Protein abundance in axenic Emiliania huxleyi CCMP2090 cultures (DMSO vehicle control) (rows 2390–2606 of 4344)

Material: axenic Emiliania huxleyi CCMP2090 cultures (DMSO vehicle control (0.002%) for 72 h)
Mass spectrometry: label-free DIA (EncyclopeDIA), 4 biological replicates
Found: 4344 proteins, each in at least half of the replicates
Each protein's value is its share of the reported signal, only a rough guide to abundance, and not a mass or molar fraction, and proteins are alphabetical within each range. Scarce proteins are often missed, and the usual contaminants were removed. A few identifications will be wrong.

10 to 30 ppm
gene	protein
A0A0D3JPS7	monogalactosyldiacylglycerol synthase
AMT8	Ammonium transporter
ARPC1	Arp2/3 complex 41 kDa subunit
EHUX00137_LOCUS18483	50S ribosomal protein L10
EHUX00137_LOCUS2058	U-box domain-containing protein
EHUX00137_LOCUS3701	Tudor domain-containing protein
EHUX00137_LOCUS5676	Band 7 domain-containing protein
EMIHUDRAFT_100529	Cation/H+ exchanger transmembrane domain-containing protein
EMIHUDRAFT_102700	NAD-dependent epimerase/dehydratase domain-containing protein
EMIHUDRAFT_103339	proline--tRNA ligase
EMIHUDRAFT_103655	Beta-glucosidase
EMIHUDRAFT_103747	Uncharacterized protein
EMIHUDRAFT_103787	Uncharacterized protein
EMIHUDRAFT_104089	WW domain-containing protein
EMIHUDRAFT_104686	SAM domain-containing protein
EMIHUDRAFT_104745	Protochlorophyllide reductase
EMIHUDRAFT_107589	Uncharacterized protein
EMIHUDRAFT_108359	50S ribosomal protein L22
EMIHUDRAFT_109179	PRA1 family protein
EMIHUDRAFT_109194	ATP-dependent RNA helicase
EMIHUDRAFT_109784	Protein kinase domain-containing protein
EMIHUDRAFT_111129	DUF6816 domain-containing protein
EMIHUDRAFT_112855	Tyrosine specific protein phosphatases domain-containing protein
EMIHUDRAFT_112879	Uncharacterized protein
EMIHUDRAFT_113054	Mitochondrial zinc maintenance protein 1, mitochondrial
EMIHUDRAFT_113063	Aminotransferase class I/classII large domain-containing protein
EMIHUDRAFT_116797	Putative NifU/IscU
EMIHUDRAFT_119795	J domain-containing protein
EMIHUDRAFT_120795	CRAL-TRIO domain-containing protein
EMIHUDRAFT_121877	Activator of Hsp90 ATPase AHSA1-like N-terminal domain-containing protein
EMIHUDRAFT_122244	HECT-type E3 ubiquitin transferase
EMIHUDRAFT_125588	Leucine-rich repeat-containing N-terminal plant-type domain-containing protein
EMIHUDRAFT_193839	Uncharacterized protein
EMIHUDRAFT_194329	Uncharacterized protein
EMIHUDRAFT_194389	Uncharacterized protein
EMIHUDRAFT_196418	Uncharacterized protein
EMIHUDRAFT_197736	DNA-directed RNA polymerase RpoA/D/Rpb3-type domain-containing protein
EMIHUDRAFT_198577	NAD(P)-binding domain-containing protein
EMIHUDRAFT_198810	Citrate transporter-like domain-containing protein
EMIHUDRAFT_202168	ubiquitinyl hydrolase 1
EMIHUDRAFT_204549	TOG domain-containing protein
EMIHUDRAFT_204624	J domain-containing protein
EMIHUDRAFT_206592	Uncharacterized protein
EMIHUDRAFT_207150	SET domain-containing protein
EMIHUDRAFT_207485	BSD domain-containing protein
EMIHUDRAFT_210555	Thiaminase-2/PQQC domain-containing protein
EMIHUDRAFT_211218	Uncharacterized protein
EMIHUDRAFT_212376	Uncharacterized protein
EMIHUDRAFT_212431	Uncharacterized protein
EMIHUDRAFT_212824	Ribonucleotide reductase large subunit C-terminal domain-containing protein
EMIHUDRAFT_213677	Uncharacterized protein
EMIHUDRAFT_214413	RING-type domain-containing protein
EMIHUDRAFT_214585	Carbohydrate kinase PfkB domain-containing protein
EMIHUDRAFT_216044	Uncharacterized protein
EMIHUDRAFT_216777	Uncharacterized protein
EMIHUDRAFT_216835	Ubiquitin thioesterase OTU
EMIHUDRAFT_217738	Peptidase S9A N-terminal domain-containing protein
EMIHUDRAFT_218632	Molybdate-anion transporter
EMIHUDRAFT_219032	Uncharacterized protein
EMIHUDRAFT_219492	Endonuclease/exonuclease/phosphatase domain-containing protein
EMIHUDRAFT_222892	Uncharacterized protein
EMIHUDRAFT_223561	Uncharacterized protein
EMIHUDRAFT_224052	Uncharacterized protein
EMIHUDRAFT_225493	Adenylate kinase isoenzyme 6 homolog
EMIHUDRAFT_225639	Uncharacterized protein
EMIHUDRAFT_227731	Inorganic phosphate transporter
EMIHUDRAFT_229965	Prefoldin subunit 4
EMIHUDRAFT_232097	Tudor domain-containing protein
EMIHUDRAFT_233398	Uncharacterized protein
EMIHUDRAFT_239207	CBS domain-containing protein
EMIHUDRAFT_240889	Uncharacterized protein
EMIHUDRAFT_244569	Pyrimidine 5-nucleotidase
EMIHUDRAFT_247465	AB hydrolase-1 domain-containing protein
EMIHUDRAFT_253497	Uncharacterized protein
EMIHUDRAFT_254009	Exosome-associated factor Rrp6 N-terminal domain-containing protein
EMIHUDRAFT_257178	Ubiquitin-like domain-containing protein
EMIHUDRAFT_258322	Uncharacterized protein
EMIHUDRAFT_309902	Fatty acid desaturase domain-containing protein
EMIHUDRAFT_350414	Uncharacterized protein
EMIHUDRAFT_351509	Uncharacterized protein
EMIHUDRAFT_352966	ATPase AAA-type core domain-containing protein
EMIHUDRAFT_353629	Light harvesting protein
EMIHUDRAFT_358488	Uncharacterized protein
EMIHUDRAFT_359582	Uncharacterized protein
EMIHUDRAFT_360952	Uncharacterized protein
EMIHUDRAFT_363689	Uncharacterized protein
EMIHUDRAFT_372901	Uncharacterized protein
EMIHUDRAFT_415047	H(+)-exporting diphosphatase
EMIHUDRAFT_415073	EIPR1-like beta-propeller domain-containing protein
EMIHUDRAFT_415248	Sulfatase-modifying factor enzyme-like domain-containing protein
EMIHUDRAFT_415574	Thioredoxin domain-containing protein
EMIHUDRAFT_415810	lactoylglutathione lyase
EMIHUDRAFT_418014	Serine/threonine-protein phosphatase
EMIHUDRAFT_419932	AP-4 complex subunit epsilon
EMIHUDRAFT_423339	Uncharacterized protein
EMIHUDRAFT_423866	Uncharacterized protein
EMIHUDRAFT_424835	Lon protease homolog
EMIHUDRAFT_42950	FAD dependent oxidoreductase domain-containing protein
EMIHUDRAFT_430351	peptidylprolyl isomerase
EMIHUDRAFT_431854	Uncharacterized protein
EMIHUDRAFT_432676	Cycloeucalenol cycloisomerase
EMIHUDRAFT_433415	RRM domain-containing protein
EMIHUDRAFT_433891	Uncharacterized protein
EMIHUDRAFT_435085	C2 NT-type domain-containing protein
EMIHUDRAFT_435194	V-SNARE coiled-coil homology domain-containing protein
EMIHUDRAFT_435213	ShKT domain-containing protein
EMIHUDRAFT_435601	Uncharacterized protein
EMIHUDRAFT_436058	Helicase ATP-binding domain-containing protein
EMIHUDRAFT_436392	RNA polymerase Rpb4/RPC9 core domain-containing protein
EMIHUDRAFT_436469	Mitochondrial carrier protein
EMIHUDRAFT_436483	Uncharacterized protein
EMIHUDRAFT_436484	Retinol dehydrogenase
EMIHUDRAFT_438405	Uncharacterized protein
EMIHUDRAFT_438416	Uncharacterized protein
EMIHUDRAFT_438600	TIR domain-containing protein
EMIHUDRAFT_438930	Uncharacterized protein
EMIHUDRAFT_439583	Delta(14)-sterol reductase
EMIHUDRAFT_439988	GH16 domain-containing protein
EMIHUDRAFT_440522	Prenyl transferase
EMIHUDRAFT_440687	ShKT domain-containing protein
EMIHUDRAFT_441108	Uncharacterized protein
EMIHUDRAFT_442946	Nudix hydrolase domain-containing protein
EMIHUDRAFT_443654	peptidylprolyl isomerase
EMIHUDRAFT_443869	Putative alcohol dehydrogenase
EMIHUDRAFT_444486	Mitochondrial proton/calcium exchanger protein
EMIHUDRAFT_445381	Uncharacterized protein
EMIHUDRAFT_446110	Glucose-6-phosphate isomerase
EMIHUDRAFT_447446	Malate dehydrogenase
EMIHUDRAFT_447450	Nuclear migration protein nudC
EMIHUDRAFT_447456	peptidylprolyl isomerase
EMIHUDRAFT_447616	RING-type domain-containing protein
EMIHUDRAFT_448328	HECT-type E3 ubiquitin transferase
EMIHUDRAFT_448423	Heat shock protein 70
EMIHUDRAFT_448767	SnoaL-like domain-containing protein
EMIHUDRAFT_448934	3'(2'),5'-bisphosphate nucleotidase
EMIHUDRAFT_449324	Uncharacterized protein
EMIHUDRAFT_449514	PH domain-containing protein
EMIHUDRAFT_449725	Dynamin-type G domain-containing protein
EMIHUDRAFT_450253	TM2 domain-containing protein
EMIHUDRAFT_450674	Uncharacterized protein
EMIHUDRAFT_450768	endopeptidase La
EMIHUDRAFT_450871	Fluoride ion transporter CrcB
EMIHUDRAFT_450877	Mitochondrial fission process protein 1
EMIHUDRAFT_451041	SMC hinge domain-containing protein
EMIHUDRAFT_451293	Uncharacterized protein
EMIHUDRAFT_451417	Iron-containing alcohol dehydrogenase
EMIHUDRAFT_451580	HEAT repeat-containing protein 1
EMIHUDRAFT_451694	Armadillo repeat-containing domain-containing protein
EMIHUDRAFT_451917	DUF6816 domain-containing protein
EMIHUDRAFT_451981	Bifunctional dihydrofolate reductase-thymidylate synthase
EMIHUDRAFT_452681	RRP15-like protein
EMIHUDRAFT_452817	Uncharacterized protein
EMIHUDRAFT_453021	C2 NT-type domain-containing protein
EMIHUDRAFT_453099	Allantoicase domain-containing protein
EMIHUDRAFT_453266	Plastid lipid-associated protein/fibrillin conserved domain-containing protein
EMIHUDRAFT_453743	Uncharacterized protein
EMIHUDRAFT_453992	Uncharacterized protein
EMIHUDRAFT_454278	Dymeclin
EMIHUDRAFT_454389	Spt6 SH2 domain-containing protein
EMIHUDRAFT_454547	START domain-containing protein
EMIHUDRAFT_455108	Xrn1 N-terminal domain-containing protein
EMIHUDRAFT_456642	Uncharacterized protein
EMIHUDRAFT_457592	homogentisate 1,2-dioxygenase
EMIHUDRAFT_457692	Uncharacterized protein
EMIHUDRAFT_458616	AP2/ERF domain-containing protein
EMIHUDRAFT_461587	Uncharacterized protein
EMIHUDRAFT_461805	K Homology domain-containing protein
EMIHUDRAFT_461968	TFIIS-type domain-containing protein
EMIHUDRAFT_462330	DNA mismatch repair proteins mutS family domain-containing protein
EMIHUDRAFT_462657	ubiquitinyl hydrolase 1
EMIHUDRAFT_462847	Uncharacterized protein
EMIHUDRAFT_463519	Pre-mRNA-processing factor 17
EMIHUDRAFT_464011	non-specific serine/threonine protein kinase
EMIHUDRAFT_464731	ABC transporter domain-containing protein
EMIHUDRAFT_465037	DNA-directed RNA polymerase subunit beta
EMIHUDRAFT_465513	L-type lectin-like domain-containing protein
EMIHUDRAFT_465522	Putative endonuclease III
EMIHUDRAFT_465735	SBPase
EMIHUDRAFT_465884	Uncharacterized protein
EMIHUDRAFT_466207	ABC transporter protein
EMIHUDRAFT_466723	Plastocyanin-like domain-containing protein
EMIHUDRAFT_46707	Rubredoxin-like domain-containing protein
EMIHUDRAFT_467493	Methionine synthase reductase
EMIHUDRAFT_467690	C3H1-type domain-containing protein
EMIHUDRAFT_468032	Glucosylceramidase
EMIHUDRAFT_469214	TLDc domain-containing protein
EMIHUDRAFT_469234	Protein phosphatase
EMIHUDRAFT_469647	Amine oxidase domain-containing protein
EMIHUDRAFT_470522	monogalactosyldiacylglycerol synthase
EMIHUDRAFT_471129	UV excision repair protein RAD23
EMIHUDRAFT_471240	SSD domain-containing protein
EMIHUDRAFT_49070	DUF4440 domain-containing protein
EMIHUDRAFT_53379	PDZ domain-containing protein
EMIHUDRAFT_58004	peptidylprolyl isomerase
EMIHUDRAFT_61069	Acyl-CoA synthetase
EMIHUDRAFT_61710	Pyrroline-5-carboxylate reductase
EMIHUDRAFT_61727	Large ribosomal subunit protein uL2m
EMIHUDRAFT_62350	Calcium-transporting ATPase
EMIHUDRAFT_631919	Arf-GAP domain-containing protein
EMIHUDRAFT_631936	Rab-GAP TBC domain-containing protein
EMIHUDRAFT_63427	Uncharacterized protein
EMIHUDRAFT_64930	Carbohydrate kinase PfkB domain-containing protein
EMIHUDRAFT_66072	GST C-terminal domain-containing protein
EMIHUDRAFT_68884	Mitochondrial import inner membrane translocase, subunit TIM17
EMIHUDRAFT_70809	Mitochondrial L-galactono-1,4-lactone dehydrogenase
EMIHUDRAFT_71113	RNA helicase
EMIHUDRAFT_71892	GPI inositol-deacylase
EMIHUDRAFT_71934	RRM domain-containing protein
EMIHUDRAFT_72710	Uncharacterized protein
EMIHUDRAFT_95144	Uncharacterized protein
EMIHUDRAFT_98955	PPM-type phosphatase domain-containing protein
EPSPS1	3-phosphoshikimate 1-carboxyvinyltransferase
HMGR1	hydroxymethylglutaryl-CoA reductase (NADPH)
SEC23B	Protein transport protein SEC23
SEC23C	Protein transport protein SEC23
VPS52_1	Vacuolar protein sorting 52
VTA1A	Vps20-associated 1-like protein A